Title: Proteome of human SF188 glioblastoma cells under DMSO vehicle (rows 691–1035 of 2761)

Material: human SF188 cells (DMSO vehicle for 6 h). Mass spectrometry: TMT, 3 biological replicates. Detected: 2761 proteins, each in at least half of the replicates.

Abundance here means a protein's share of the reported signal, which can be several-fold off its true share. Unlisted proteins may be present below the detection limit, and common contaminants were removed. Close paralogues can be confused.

rank,gene,protein name,amount (%)
691,ALDH7A1,Alpha-aminoadipic semialdehyde dehydrogenase,0.038
692,SDF4,45 kDa calcium-binding protein,0.038
693,RAB18,Ras-related protein Rab-18,0.038
694,SAFB2,Scaffold attachment factor B2,0.038
695,GMPS,GMP synthase [glutamine-hydrolyzing],0.038
696,PRPF4,U4/U6 small nuclear ribonucleoprotein Prp4,0.038
697,CENPF,Centromere protein F,0.038
698,P3H1,Prolyl 3-hydroxylase 1,0.037
699,PMPCB,Mitochondrial-processing peptidase subunit beta,0.037
700,MYDGF,Myeloid-derived growth factor,0.037
701,BCCIP,BRCA2 and CDKN1A-interacting protein,0.037
702,IDH1,Isocitrate dehydrogenase [NADP] cytoplasmic,0.037
703,GNB2,Guanine nucleotide-binding protein G(I)/G(S)/G(T) subunit beta-2,0.037
704,RNH1,Ribonuclease inhibitor,0.037
705,DPM1,Dolichol-phosphate mannosyltransferase subunit 1,0.037
706,DAZAP1,DAZ-associated protein 1,0.037
707,ATP5MG,"ATP synthase F(0) complex subunit g, mitochondrial",0.037
708,FN1,Fibronectin,0.037
709,SEC61A1,Protein transport protein Sec61 subunit alpha isoform 1,0.037
710,DECR1,"2,4-dienoyl-CoA reductase [(3E)-enoyl-CoA-producing], mitochondrial",0.037
711,LMAN1,Protein ERGIC-53,0.037
712,PRXL2A,Peroxiredoxin-like 2A,0.037
713,TBL3,Transducin beta-like protein 3,0.036
714,PRP4K,Serine/threonine-protein kinase PRP4 homolog,0.036
715,TARDBP,TAR DNA-binding protein 43,0.036
716,ARHGDIA,Rho GDP-dissociation inhibitor 1,0.036
717,HCCS,Holocytochrome c-type synthase,0.036
718,SMCHD1,Structural maintenance of chromosomes flexible hinge domain-containing protein 1,0.036
719,ELAC2,Zinc phosphodiesterase ELAC protein 2,0.036
720,NCBP1,Nuclear cap-binding protein subunit 1,0.036
721,NOC2L,Nucleolar complex protein 2 homolog,0.036
722,DHCR24,Delta(24)-sterol reductase,0.036
723,CPSF1,Cleavage and polyadenylation specificity factor subunit 1,0.036
724,YARS2,"Tyrosine--tRNA ligase, mitochondrial",0.036
725,PSMD6,26S proteasome non-ATPase regulatory subunit 6,0.036
726,ME2,"NAD-dependent malic enzyme, mitochondrial",0.036
727,PPA1,Inorganic pyrophosphatase,0.036
728,COPG1,Coatomer subunit gamma-1,0.036
729,SOD2,"Superoxide dismutase [Mn], mitochondrial",0.036
730,SNU13,NHP2-like protein 1,0.036
731,PFDN6,Prefoldin subunit 6,0.036
732,IGF2BP3,Insulin-like growth factor 2 mRNA-binding protein 3,0.036
733,CAV1,Caveolin-1,0.036
734,LUC7L3,Luc7-like protein 3,0.036
735,OCIAD2,OCIA domain-containing protein 2,0.036
736,ARL8B,ADP-ribosylation factor-like protein 8B,0.036
737,PTGES2,Prostaglandin E synthase 2,0.035
738,MAPRE1,Microtubule-associated protein RP/EB family member 1,0.035
739,BRD4,Bromodomain-containing protein 4,0.035
740,ABCD3,ATP-binding cassette sub-family D member 3,0.035
741,PMPCA,Mitochondrial-processing peptidase subunit alpha,0.035
742,ERO1A,ERO1-like protein alpha,0.035
743,PPP1R10,Serine/threonine-protein phosphatase 1 regulatory subunit 10,0.035
744,CD47,Leukocyte surface antigen CD47,0.035
745,KRI1,Protein KRI1 homolog,0.035
746,SNRPE,Small nuclear ribonucleoprotein E,0.035
747,UTP14A,U3 small nucleolar RNA-associated protein 14 homolog A,0.035
748,PSMB1,Proteasome subunit beta type-1,0.035
749,NCOA5,Nuclear receptor coactivator 5,0.035
750,AASS,"Alpha-aminoadipic semialdehyde synthase, mitochondrial",0.035
751,MIF,Macrophage migration inhibitory factor,0.035
752,YWHAG,14-3-3 protein gamma,0.035
753,ABCC1,Multidrug resistance-associated protein 1,0.035
754,HARS1,"Histidine--tRNA ligase, cytoplasmic",0.035
755,ATL3,Atlastin-3,0.035
756,UHRF1,E3 ubiquitin-protein ligase UHRF1,0.035
757,SART1,U4/U6.U5 tri-snRNP-associated protein 1,0.035
758,BSG,Basigin,0.035
759,COPB2,Coatomer subunit beta',0.035
760,SCO1,"Protein SCO1 homolog, mitochondrial",0.035
761,EGFR,Epidermal growth factor receptor,0.035
762,NPC2,NPC intracellular cholesterol transporter 2,0.035
763,SNRPB2,U2 small nuclear ribonucleoprotein B'',0.035
764,YLPM1,YLP motif-containing protein 1,0.035
765,MARS1,"Methionine--tRNA ligase, cytoplasmic",0.034
766,GNPDA1,Glucosamine-6-phosphate deaminase 1,0.034
767,SARNP,SAP domain-containing ribonucleoprotein,0.034
768,FARSB,Phenylalanine--tRNA ligase beta subunit,0.034
769,TMED9,Transmembrane emp24 domain-containing protein 9,0.034
770,HMGB2,High mobility group protein B2,0.034
771,PRMT5,Protein arginine N-methyltransferase 5,0.034
772,DDX27,Probable ATP-dependent RNA helicase DDX27,0.034
773,TBCA,Tubulin-specific chaperone A,0.034
774,SUCLG1,"Succinate--CoA ligase [ADP/GDP-forming] subunit alpha, mitochondrial",0.034
775,NKRF,NF-kappa-B-repressing factor,0.034
776,EHD4,EH domain-containing protein 4,0.034
777,PFDN5,Prefoldin subunit 5,0.034
778,EXOSC2,Exosome complex component RRP4,0.034
779,UTP15,U3 small nucleolar RNA-associated protein 15 homolog,0.034
780,FEN1,Flap endonuclease 1,0.034
781,RCC2,Protein RCC2,0.033
782,RAE1,mRNA export factor RAE1,0.033
783,RAC1,Ras-related C3 botulinum toxin substrate 1,0.033
784,MTHFD2,"Bifunctional methylenetetrahydrofolate dehydrogenase/cyclohydrolase, mitochondrial",0.033
785,RDX,Radixin,0.033
786,CELF1,CUGBP Elav-like family member 1,0.033
787,AHSA1,Activator of 90 kDa heat shock protein ATPase homolog 1,0.033
788,ITGA5,Integrin alpha-5,0.033
789,SRSF10,Serine/arginine-rich splicing factor 10,0.033
790,BUB3,Mitotic checkpoint protein BUB3,0.033
791,ALDH1B1,"Aldehyde dehydrogenase X, mitochondrial",0.033
792,MOGS,Mannosyl-oligosaccharide glucosidase,0.033
793,ATP5ME,"ATP synthase F(0) complex subunit e, mitochondrial",0.033
794,PDAP1,28 kDa heat- and acid-stable phosphoprotein,0.033
795,FKBP9,Peptidyl-prolyl cis-trans isomerase FKBP9,0.033
796,GLO1,Lactoylglutathione lyase,0.033
797,CBX5,Chromobox protein homolog 5,0.033
798,ACTR1A,Alpha-centractin,0.033
799,WDR82,WD repeat-containing protein 82,0.033
800,NUP50,Nuclear pore complex protein Nup50,0.033
801,PSMA2,Proteasome subunit alpha type-2,0.033
802,FUBP3,Far upstream element-binding protein 3,0.033
803,SUB1,Activated RNA polymerase II transcriptional coactivator p15,0.033
804,SKP1,S-phase kinase-associated protein 1,0.032
805,SMS,Spermine synthase,0.032
806,DNAJC11,DnaJ homolog subfamily C member 11,0.032
807,HIBADH,"3-hydroxyisobutyrate dehydrogenase, mitochondrial",0.032
808,SEC62,Translocation protein SEC62,0.032
809,CSTF2,Cleavage stimulation factor subunit 2,0.032
810,RBBP5,Retinoblastoma-binding protein 5,0.032
811,SMC2,Structural maintenance of chromosomes protein 2,0.032
812,MGST1,Microsomal glutathione S-transferase 1,0.032
813,HDAC1,Histone deacetylase 1,0.032
814,PSMB3,Proteasome subunit beta type-3,0.032
815,ARF5,ADP-ribosylation factor 5,0.032
816,ZNF326,DBIRD complex subunit ZNF326,0.032
817,PYCR1,"Pyrroline-5-carboxylate reductase 1, mitochondrial",0.032
818,GNAS,Guanine nucleotide-binding protein G(s) subunit alpha isoforms XLas,0.032
819,RAB10,Ras-related protein Rab-10,0.032
820,POLR2A,DNA-directed RNA polymerase II subunit RPB1,0.032
821,ECE1,Endothelin-converting enzyme 1,0.032
822,ABCE1,ATP-binding cassette sub-family E member 1,0.032
823,FAHD1,"Oxaloacetate tautomerase FAHD1, mitochondrial",0.032
824,SLC25A6,ADP/ATP translocase 3,0.032
825,SEC31A,Protein transport protein Sec31A,0.032
826,NDUFA8,NADH dehydrogenase [ubiquinone] 1 alpha subcomplex subunit 8,0.032
827,SUPT5H,Transcription elongation factor SPT5,0.032
828,CTR9,RNA polymerase-associated protein CTR9 homolog,0.032
829,SMU1,WD40 repeat-containing protein SMU1,0.032
830,SYNM,Synemin,0.032
831,LASP1,LIM and SH3 domain protein 1,0.032
832,SLIRP,"SRA stem-loop-interacting RNA-binding protein, mitochondrial",0.032
833,ALYREF,THO complex subunit 4,0.032
834,AAAS,Aladin,0.032
835,PYCR2,Pyrroline-5-carboxylate reductase 2,0.032
836,POLDIP3,Polymerase delta-interacting protein 3,0.031
837,PSME1,Proteasome activator complex subunit 1,0.031
838,SCARB1,Scavenger receptor class B member 1,0.031
839,CHERP,Calcium homeostasis endoplasmic reticulum protein,0.031
840,DDX39B,Spliceosome RNA helicase DDX39B,0.031
841,COL6A2,Collagen alpha-2(VI) chain,0.031
842,SNW1,SNW domain-containing protein 1,0.031
843,S100A4,Protein S100-A4,0.031
844,MDH1,"Malate dehydrogenase, cytoplasmic",0.031
845,SCCPDH,Saccharopine dehydrogenase-like oxidoreductase,0.031
846,PPIH,Peptidyl-prolyl cis-trans isomerase H,0.031
847,PAF1,RNA polymerase II-associated factor 1 homolog,0.031
848,NIPSNAP1,Protein NipSnap homolog 1,0.031
849,CPSF6,Cleavage and polyadenylation specificity factor subunit 6,0.031
850,EHD1,EH domain-containing protein 1,0.031
851,NOC3L,Nucleolar complex protein 3 homolog,0.031
852,COPB1,Coatomer subunit beta,0.031
853,CPOX,"Oxygen-dependent coproporphyrinogen-III oxidase, mitochondrial",0.031
854,SLTM,SAFB-like transcription modulator,0.031
855,CYP51A1,Lanosterol 14-alpha demethylase,0.031
856,DNAJC7,DnaJ homolog subfamily C member 7,0.031
857,PICALM,Phosphatidylinositol-binding clathrin assembly protein,0.031
858,CPT1A,"Carnitine O-palmitoyltransferase 1, liver isoform",0.03
859,YBX1,Y-box-binding protein 1,0.03
860,RAB8A,Ras-related protein Rab-8A,0.03
861,NCLN,BOS complex subunit NCLN,0.03
862,NACA,Nascent polypeptide-associated complex subunit alpha,0.03
863,TXNDC12,Thioredoxin domain-containing protein 12,0.03
864,PSMD12,26S proteasome non-ATPase regulatory subunit 12,0.03
865,HMGB3,High mobility group protein B3,0.03
866,MLEC,Malectin,0.03
867,RBM17,Splicing factor 45,0.03
868,PDLIM1,PDZ and LIM domain protein 1,0.03
869,PSMB7,Proteasome subunit beta type-7,0.03
870,TMEM33,Transmembrane protein 33,0.03
871,ATP5PF,"ATP synthase peripheral stalk subunit F6, mitochondrial",0.03
872,DDX47,Probable ATP-dependent RNA helicase DDX47,0.03
873,ACTR2,Actin-related protein 2,0.03
874,EMG1,Ribosomal RNA small subunit methyltransferase NEP1,0.03
875,PRDX5,"Peroxiredoxin-5, mitochondrial",0.03
876,BZW2,eIF5-mimic protein 1,0.03
877,RTRAF,"RNA transcription, translation and transport factor protein",0.03
878,STUB1,E3 ubiquitin-protein ligase CHIP,0.03
879,EPB41L2,Band 4.1-like protein 2,0.03
880,PSMD14,26S proteasome non-ATPase regulatory subunit 14,0.03
881,SLC25A22,Mitochondrial glutamate carrier 1,0.03
882,AQR,RNA helicase aquarius,0.03
883,PML,Protein PML,0.03
884,FDFT1,Squalene synthase,0.03
885,OS9,Protein OS-9,0.03
886,LUC7L2,Putative RNA-binding protein Luc7-like 2,0.03
887,KDM1A,Lysine-specific histone demethylase 1A,0.029
888,PC,"Pyruvate carboxylase, mitochondrial",0.029
889,HNRNPH3,Heterogeneous nuclear ribonucleoprotein H3,0.029
890,AUP1,Lipid droplet-regulating VLDL assembly factor AUP1,0.029
891,TMED2,Transmembrane emp24 domain-containing protein 2,0.029
892,NSUN2,RNA cytosine C(5)-methyltransferase NSUN2,0.029
893,CTPS1,CTP synthase 1,0.029
894,RFC4,Replication factor C subunit 4,0.029
895,LGALS3BP,Galectin-3-binding protein,0.029
896,NUP214,Nuclear pore complex protein Nup214,0.029
897,PPT1,Palmitoyl-protein thioesterase 1,0.029
898,RAB14,Ras-related protein Rab-14,0.029
899,YWHAH,14-3-3 protein eta,0.029
900,PSME2,Proteasome activator complex subunit 2,0.029
901,MVP,Major vault protein,0.029
902,RRM1,Ribonucleoside-diphosphate reductase large subunit,0.029
903,NDUFV1,"NADH dehydrogenase [ubiquinone] flavoprotein 1, mitochondrial",0.029
904,NARS1,"Asparagine--tRNA ligase, cytoplasmic",0.029
905,AIMP2,Aminoacyl tRNA synthase complex-interacting multifunctional protein 2,0.029
906,ZC3HAV1,Zinc finger CCCH-type antiviral protein 1,0.029
907,THBS1,Thrombospondin-1,0.029
908,UTP4,U3 small nucleolar RNA-associated protein 4 homolog,0.029
909,DCTN2,Dynactin subunit 2,0.029
910,ARL6IP5,PRA1 family protein 3,0.029
911,PSMD4,26S proteasome non-ATPase regulatory subunit 4,0.029
912,CBR1,Carbonyl reductase [NADPH] 1,0.029
913,PRPF31,U4/U6 small nuclear ribonucleoprotein Prp31,0.029
914,HTATSF1,17S U2 SnRNP complex component HTATSF1,0.029
915,POFUT1,GDP-fucose protein O-fucosyltransferase 1,0.028
916,PCBP2,Poly(rC)-binding protein 2,0.028
917,CERS2,Ceramide synthase 2,0.028
918,RAD21,Double-strand-break repair protein rad21 homolog,0.028
919,NOP16,Nucleolar protein 16,0.028
920,AFG3L2,Mitochondrial inner membrane m-AAA protease component AFG3L2,0.028
921,COA7,Cytochrome c oxidase assembly factor 7,0.028
922,LARP1,La-related protein 1,0.028
923,SEC63,Translocation protein SEC63 homolog,0.028
924,RANBP1,Ran-specific GTPase-activating protein,0.028
925,NUP107,Nuclear pore complex protein Nup107,0.028
926,HARS2,"Histidine--tRNA ligase, mitochondrial",0.028
927,FAF2,FAS-associated factor 2,0.028
928,S100A10,Protein S100-A10,0.028
929,YWHAB,14-3-3 protein beta/alpha,0.028
930,BCAS2,Pre-mRNA-splicing factor SPF27,0.028
931,CRYZ,Quinone oxidoreductase,0.028
932,ZC3H11A,Zinc finger CCCH domain-containing protein 11A,0.028
933,HACD3,Very-long-chain (3R)-3-hydroxyacyl-CoA dehydratase 3,0.028
934,NIBAN2,Protein Niban 2,0.027
935,GNL2,Nucleolar GTP-binding protein 2,0.027
936,SEC22B,Vesicle-trafficking protein SEC22b,0.027
937,PTMA,Prothymosin alpha,0.027
938,PWP2,Periodic tryptophan protein 2 homolog,0.027
939,USP39,Ubiquitin carboxyl-terminal hydrolase 39,0.027
940,EXOSC9,Exosome complex component RRP45,0.027
941,CKB,Creatine kinase B-type,0.027
942,ECI1,"Enoyl-CoA delta isomerase 1, mitochondrial",0.027
943,NOC4L,Nucleolar complex protein 4 homolog,0.027
944,SAMM50,Sorting and assembly machinery component 50 homolog,0.027
945,ZNF638,Zinc finger protein 638,0.027
946,MTCH2,Mitochondrial carrier homolog 2,0.027
947,MACF1,"Microtubule-actin cross-linking factor 1, isoforms 1/2/3/4/5",0.027
948,CPNE1,Copine-1,0.027
949,SORD,Sorbitol dehydrogenase,0.027
950,NDUFS2,"NADH dehydrogenase [ubiquinone] iron-sulfur protein 2, mitochondrial",0.027
951,PHGDH,D-3-phosphoglycerate dehydrogenase,0.027
952,INA,Alpha-internexin,0.027
953,CPSF7,Cleavage and polyadenylation specificity factor subunit 7,0.027
954,MIX23,Protein MIX23,0.027
955,HPCAL1,Hippocalcin-like protein 1,0.027
956,IVD,"Isovaleryl-CoA dehydrogenase, mitochondrial",0.026
957,UBE2L3,Ubiquitin-conjugating enzyme E2 L3,0.026
958,APP,Amyloid-beta precursor protein,0.026
959,WDR36,WD repeat-containing protein 36,0.026
960,NT5DC2,5'-nucleotidase domain-containing protein 2,0.026
961,HK2,Hexokinase-2,0.026
962,MYH10,Myosin-10,0.026
963,WDR5,WD repeat-containing protein 5,0.026
964,DNAJB1,DnaJ homolog subfamily B member 1,0.026
965,ACAD9,"Complex I assembly factor ACAD9, mitochondrial",0.026
966,OXA1L,Mitochondrial inner membrane protein OXA1L,0.026
967,TMED7,Transmembrane emp24 domain-containing protein 7,0.026
968,SLC38A2,Sodium-coupled neutral amino acid symporter 2,0.026
969,MCCC2,"Methylcrotonoyl-CoA carboxylase beta chain, mitochondrial",0.026
970,MCM2,DNA replication licensing factor MCM2,0.026
971,TIMM8A,Mitochondrial import inner membrane translocase subunit Tim8 A,0.026
972,CHCHD3,MICOS complex subunit MIC19,0.026
973,CISD2,CDGSH iron-sulfur domain-containing protein 2,0.026
974,FAM50A,Protein FAM50A,0.026
975,SNRPG,Small nuclear ribonucleoprotein G,0.026
976,FKBP2,Peptidyl-prolyl cis-trans isomerase FKBP2,0.026
977,LSM6,U6 snRNA-associated Sm-like protein LSm6,0.026
978,OLA1,Obg-like ATPase 1,0.026
979,RBM27,RNA-binding protein 27,0.026
980,RBM8A,RNA-binding protein 8A,0.026
981,XAB2,Pre-mRNA-splicing factor SYF1,0.026
982,GNG12,Guanine nucleotide-binding protein G(I)/G(S)/G(O) subunit gamma-12,0.026
983,MPHOSPH10,U3 small nucleolar ribonucleoprotein protein MPP10,0.026
984,MTA1,Metastasis-associated protein MTA1,0.026
985,PTRH2,"Peptidyl-tRNA hydrolase 2, mitochondrial",0.026
986,NDUFA4,Cytochrome c oxidase subunit NDUFA4,0.026
987,WBP11,WW domain-binding protein 11,0.026
988,ARCN1,Coatomer subunit delta,0.026
989,KRR1,KRR1 small subunit processome component homolog,0.026
990,ATP5IF1,"ATPase inhibitor, mitochondrial",0.026
991,KPNA6,Importin subunit alpha-7,0.026
992,FDPS,Farnesyl pyrophosphate synthase,0.026
993,CLPX,"ATP-dependent clpX-like chaperone, mitochondrial",0.025
994,SIN3A,Paired amphipathic helix protein Sin3a,0.025
995,NOL10,Nucleolar protein 10,0.025
996,HIBCH,"3-hydroxyisobutyryl-CoA hydrolase, mitochondrial",0.025
997,CSTF3,Cleavage stimulation factor subunit 3,0.025
998,RDH11,Retinol dehydrogenase 11,0.025
999,RBM10,RNA-binding protein 10,0.025
1000,UBQLN1,Ubiquilin-1,0.025
1001,RRP15,RRP15-like protein,0.025
1002,HPRT1,Hypoxanthine-guanine phosphoribosyltransferase,0.025
1003,WDR43,WD repeat-containing protein 43,0.025
1004,APRT,Adenine phosphoribosyltransferase,0.025
1005,ERH,Enhancer of rudimentary homolog,0.025
1006,ZC3H18,Zinc finger CCCH domain-containing protein 18,0.025
1007,SMARCD2,SWI/SNF-related matrix-associated actin-dependent regulator of chromatin subfamily D member 2,0.025
1008,CYB5B,Cytochrome b5 type B,0.025
1009,CDC73,Parafibromin,0.025
1010,CD151,CD151 antigen,0.025
1011,ATXN2L,Ataxin-2-like protein,0.025
1012,PPP1R12A,Protein phosphatase 1 regulatory subunit 12A,0.025
1013,TOMM22,Mitochondrial import receptor subunit TOM22 homolog,0.025
1014,TUBB3,Tubulin beta-3 chain,0.024
1015,TRIM25,E3 ubiquitin/ISG15 ligase TRIM25,0.024
1016,CNN3,Calponin-3,0.024
1017,SRM,Spermidine synthase,0.024
1018,SEC61B,Protein transport protein Sec61 subunit beta,0.024
1019,SRSF4,Serine/arginine-rich splicing factor 4,0.024
1020,RBM28,RNA-binding protein 28,0.024
1021,POP1,Ribonucleases P/MRP protein subunit POP1,0.024
1022,RAI14,Ankycorbin,0.024
1023,ESF1,ESF1 homolog,0.024
1024,EMC2,ER membrane protein complex subunit 2,0.024
1025,UBE2I,SUMO-conjugating enzyme UBC9,0.024
1026,NOL6,Nucleolar protein 6,0.024
1027,RBM12B,RNA-binding protein 12B,0.024
1028,NUTF2,Nuclear transport factor 2,0.024
1029,RSU1,Ras suppressor protein 1,0.024
1030,DNAJA3,"DnaJ homolog subfamily A member 3, mitochondrial",0.024
1031,ARPC1A,Actin-related protein 2/3 complex subunit 1A,0.024
1032,PGAM5,"Serine/threonine-protein phosphatase PGAM5, mitochondrial",0.024
1033,MT-CO2,Cytochrome c oxidase subunit 2,0.024
1034,RAB35,Ras-related protein Rab-35,0.023
1035,EARS2,"Nondiscriminating glutamyl-tRNA synthetase EARS2, mitochondrial",0.023